## MGAL_10B036561, Microtubule-associated protein Jupiter in Mytilus galloprovincialis

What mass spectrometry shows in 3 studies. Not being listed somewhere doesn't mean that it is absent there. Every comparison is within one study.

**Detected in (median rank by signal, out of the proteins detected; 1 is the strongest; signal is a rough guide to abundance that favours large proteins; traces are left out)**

  gill: rank 700 of 3600 (1 study)
  hemocytes: rank 580 of 1100 (1 study)
  oocytes: rank 1100 of 2700 (1 study)